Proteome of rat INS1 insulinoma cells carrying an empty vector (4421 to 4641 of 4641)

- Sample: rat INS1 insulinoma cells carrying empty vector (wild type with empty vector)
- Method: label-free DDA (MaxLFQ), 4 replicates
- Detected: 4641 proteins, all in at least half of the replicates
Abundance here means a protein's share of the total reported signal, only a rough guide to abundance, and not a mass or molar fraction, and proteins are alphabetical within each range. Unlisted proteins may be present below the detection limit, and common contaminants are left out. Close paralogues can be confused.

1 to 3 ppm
A0A0G2K745; A0A0G2KB37; Double-stranded RNA-specific editase 1 (Adarb1); Fructose-bisphosphate aldolase C (Aldoc); Ankyrin repeat domain 13D (Ankrd13d); Apoptotic protease-activating factor 1 (Apaf1); Rho guanine nucleotide exchange factor 40 (Arhgef40); ARL14 effector protein (Arl14ep); Armadillo repeat containing, X-linked 4 (Armcx4); Beta-arrestin-2 (Arrb2); Asparagine synthetase domain-containing protein 1 (Asnsd1); Apoptosis facilitator Bcl-2-like protein 14 (Bcl2l14); Similar to human chromosome 5 open reading frame 15 (C10h5orf15); C2CD2-like (C2cd2l); Calcium/calmodulin-dependent protein kinase type II subunit gamma (Camk2g); Caspase-6 (Casp6); Caspase (Casp9); Mitochondrial potassium channel (Ccdc51); Coiled-coil domain-containing protein 90B, mitochondrial (Ccdc90b); Cyclin-dependent kinase inhibitor 1B (Cdkn1b).
Chromodomain-helicase-DNA-binding protein 1-like (Chd1l); Chloride channel protein (Clcn6); Consortin, connexin sorting protein (Cnst); Conserved oligomeric Golgi complex subunit 3 (Cog3); COMM domain containing 4 (Commd4); DNA-directed RNA polymerase III subunit RPC9 (Crcp); Peroxisomal carnitine O-octanoyltransferase (Crot); CREB-regulated transcription coactivator 2 (Crtc2); Cold shock domain-containing protein C2 (Csdc2); Cytoplasmic tRNA 2-thiolation protein 2 (Ctu2); Diacylglycerol lipase-beta (Daglb); Death domain-associated protein 6 (Daxx); Dhrs13; Probable ATP-dependent RNA helicase DHX40 (Dhx40); RNA helicase (Dhx58); Disco-interacting protein 2 homolog A (Dip2a); DnaJ homolog subfamily C member 17 (Dnajc17); Dynein light chain Tctex-type 3 (Dynlt3); Efcab7; EH domain-containing protein 3 (Ehd3).
Endothelium and lymphocyte associated ASCH domain 2 (Eola2); ERBB receptor feedback inhibitor 1 (Errfi1); Family with sequence similarity 168, member A (Fam168a); Fanconi anemia group D2 protein homolog (Fancd2); FA complementation group I (Fanci); Forkhead box protein O1 (Foxo1); Forkhead box protein P1 (Foxp1); Galactose-1-phosphate uridylyltransferase (Galt); Glycosyltransferase 8 domain-containing protein 1 (Glt8d1); Glucosamine-6-phosphate isomerase (Gnpda2); Golgi phosphoprotein 3-like (Golph3l); 1-acylglycerol-3-phosphate O-acyltransferase 6 (Lysophosphatidic acid acyltransferase, zeta) (Gpat4); G patch domain-containing protein 11 (Gpatch11); Gasdermin E (Gsdme); General transcription factor IIH subunit 4 (Gtf2h4); Hdhd3; Hepatocyte growth factor activator serine protease (Hgfac); High mobility group protein 2-like 1 (Hmgxb4); Heme oxygenase 1 (Hmox1); 3 beta-hydroxysteroid dehydrogenase type 7 (Hsd3b7).
Intraflagellar transport 20 (Ift20); Integrator complex subunit 12 (Ints12); Interleukin-1 receptor-associated kinase 1 (Irak1); Probable E3 ubiquitin-protein ligase IRF2BPL (Irf2bpl); Insulin gene enhancer protein ISL-1 (Isl1/Isl2); Kinesin-like protein (Kif14); Kelch-like 9 (Drosophila) (Klhl9); Laminin subunit alpha 2 (Lama2); Lipid droplet-associated hydrolase (Ldah); Galectin-8 (Lgals8); LOC100911713; LOC102547811; Leucine rich repeats and calponin homology domain containing 4 (Lrch4); Alpha-mannosidase (Man2a2); Mitogen-activated protein kinase 12 (Mapk12); Malonyl-CoA-acyl carrier protein transacylase (Mcat); Mediator complex subunit 12 (Med12); Mediator of RNA polymerase II transcription subunit 21 (Med21); Mediator of RNA polymerase II transcription subunit 22 (Med22); Mediator of RNA polymerase II transcription subunit 30 (Med30).
Ubiquitin carboxyl-terminal hydrolase MINDY-1 (Mindy1); Mitochondrial intermediate peptidase (Mipep); Muskelin (Mkln1); Glycerol-3-phosphate acyltransferase 3 (Mrps18c); Moesin (Msn); Peptide chain release factor 1-like, mitochondrial (Mtrf1l); NEDD4-binding protein 1 (N4bp1); Nuclear receptor coactivator 6 (Ncoa6); Nuclear receptor coactivator 7 (Ncoa7); NADH dehydrogenase (ubiquinone) complex I, assembly factor 6 (Ndufaf6); Glioblastoma amplified sequence (Nipsnap2); GTPase NRas (Nras); Nucleoside-triphosphatase, cancer-related (Ntpcr); Nuclear VCP-like (Nvl); Oxysterol-binding protein-related protein 1 (Osbpl1a); Presenilin-associated rhomboid-like protein, mitochondrial (Parl); Choline-phosphate cytidylyltransferase B (Pcyt1b); All trans-polyprenyl-diphosphate synthase PDSS2 (Pdss2); 6-phosphofructo-2-kinase/fructose-2,6-bisphosphatase 3 (Pfkfb3); Phosphatidylinositol 4-kinase alpha (Pi4ka).
Serine/threonine-protein kinase PLK1 (Plk1); Periplakin (Ppl); Presenilin-2 (Psen2/Psen1); Homologous-pairing protein 2 homolog (Psmc3ip); Prostate tumor-overexpressed gene 1 protein homolog (Ptov1); Phosphatidylglycerophosphatase and protein-tyrosine phosphatase 1 (Ptpmt1); PYD and CARD domain containing (Pycard); RAN binding protein 10 (Ranbp10); Rap guanine nucleotide exchange factor 2 (Rapgef2); RNA binding motif protein 12B (Rbm12b); Fam134c protein (Retreg3); S100a13; Sin3A associated protein 30 (Sap30); Small EDRK-rich factor 1 (Serf1); Solute carrier family 22 member 13 (Slc22a13); Solute carrier family 35 member F6 (Slc35f6); Solute carrier family 37 (Glucose-6-phosphate transporter), member 4 (Slc37a4); Solute carrier family 39 member 10 (Slc39a10); Large neutral amino acids transporter small subunit 4 (Slc43a2); Small integral membrane protein 26 (Smim26).
Sorting nexin-16 (Snx16); Sortilin-related receptor (Sorl1); Sperm surface protein Sp17 (Spa17); Protein phosphatase Slingshot homolog 3 (Ssh3); Stromal interaction molecule 2 (Stim2); Stimulator of interferon genes protein (Sting1); Translational activator of cytochrome c oxidase 1 (Taco1); TATA-box binding protein associated factor 7 (Taf7); TBC1 domain family member 24 (Tbc1d24); TBC1 domain family, member 8 (Tbc1d8); TATA box binding protein (Tbp); TRPM8 channel-associated factor 1 (Tcaf1); Transmembrane protein 65 (Tmem65); Transmembrane and ubiquitin-like domain-containing protein 1 (Tmub1); TOX high mobility group box family member 3 (Tox3); Trafficking protein particle complex subunit 13 (Trappc13); Trafficking protein particle complex subunit 14 (Trappc14); Trim24; Tripartite motif-containing protein 44 (Trim44); tRNA (guanine(27)-N(2))-dimethyltransferase (Trmt1l).
Tetratricopeptide repeat protein 38 (Ttc38); URB1 ribosome biogenesis homolog (Urb1); URB2 ribosome biogenesis homolog (Urb2); Ubiquitin carboxyl-terminal hydrolase (Usp3); ubiquitinyl hydrolase 1 (Usp34); Spermatogenesis-defective protein 39 homolog (Vipas39); Visinin-like protein 1 (Vsnl1); tRNA (guanine-N(7)-)-methyltransferase non-catalytic subunit Wdr4 (Wdr4); Zinc finger and BTB domain containing 21 (Zbtb21); Zinc finger C2HC domain-containing protein 1A (Zc2hc1a); Zinc finger protein 37 (Zfp37); Zinc finger protein 428 (Zfp428); Zyg-11 family member B, cell cycle regulator (Zyg11b).

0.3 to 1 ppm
N-acetylglucosamine-6-phosphate deacetylase (Amdhd2); Angiomotin (Amot); Ankyrin repeat domain-containing protein 54 (Ankrd54); ADP-ribosylation factor-like protein 6-interacting protein 6 (Arl6ip6); Beta-1,4-glucuronyltransferase 1 (B4gat1); Bromodomain adjacent to zinc finger domain, 2A (Baz2a); Beclin-1 (Becn1); UPF0696 protein C11orf68 homolog (Bles03); Carbonic anhydrase 2 (Ca2); Caspase recruitment domain-containing protein 19 (Card19); CD200 molecule like 1 (Cd200l1); Codanin 1 (Cdan1).
Centromere protein K (Cenpk); UMP-CMP kinase 2, mitochondrial (Cmpk2); Conserved oligomeric Golgi complex subunit 2 (Cog2); Copine-8 (Cpne8); Catenin delta 2 (Ctnnd2); Probable ATP-dependent RNA helicase DDX59 (Ddx59); Deoxyribonuclease-2-alpha (Dnase2); ERCC excision repair 1, endonuclease non-catalytic subunit (Ercc1); Fig4; GEM (Nuclear organelle) associated protein 8 (Gemin8); Gins1; Translation factor Guf1, mitochondrial (Guf1).
Intraflagellar transport protein 46 homolog (Ift46); Immunoglobulin-binding protein 1 (Igbp1); Interferon-stimulated 20 kDa exonuclease-like 2 (Isg20l2); Kalirin (Kalrn); Lysosomal acid lipase/cholesteryl ester hydrolase (Lipa); Leucine rich adaptor protein 1-like (Lurap1l); Mannosidase beta like (Manbal); MAPK regulated co-repressor interacting protein 2 (Mcrip2); Myocardin related transcription factor A (Mrtfa); Mzt2b; Neogenin (Neo1); Neuroepithelial cell transforming 1 (Net1).
Nuclear transcription factor Y subunit beta (Nfyb); Origin recognition complex subunit 3 (Orc3); Origin recognition complex subunit 4 (Orc4); PHD finger protein 23 (Phf23); GPI ethanolamine phosphate transferase 1 (Pign); Ppm1l; UPF0415 protein C7orf25 homolog (Q5M888); Ras association (RalGDS/AF-6) and pleckstrin homology domains 1 (Raph1); Ribonuclease H2, subunit C (Rnaseh2c); SH3-containing GRB2-like protein 3-interacting protein 1 (Sgip1); Solute carrier family 36 member 4 (Slc36a4); Probable RNA polymerase II nuclear localization protein SLC7A6OS (Slc7a6os).
Slit homolog 1 protein (Slit1); RCG28719 (Snx7); SLIT-ROBO Rho GTPase-activating protein 2 (Srgap2); Sulfotransferase 1 family member D1 (Sult1d1); Transcriptional adapter 1 (Tada1); T-complex 11 like 1 (Tcp11l1); Terminal nucleotidyltransferase 4B (Tent4b); Transducin-like enhancer protein 3 (Tle3); tRNA:m(4)X modification enzyme TRM13 (Trmt13); Ubiquitin carboxyl-terminal hydrolase 48 (Usp48); Vav guanine nucleotide exchange factor 2 (Vav2); Xaa-Pro aminopeptidase 3 (Xpnpep3).
YEATS domain containing 2 (Yeats2); Zinc finger protein 655 (Zfp655).

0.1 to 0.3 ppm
Glomulin, FKBP associated protein (Glmn); Inhibitor of growth protein (Ing5); SEC14 domain and spectrin repeat-containing protein 1 (Sestd1); Hamartin (Tsc1).

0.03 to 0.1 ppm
Cryptochrome-2 (Cry2); PX domain-containing protein kinase-like protein (Pxk).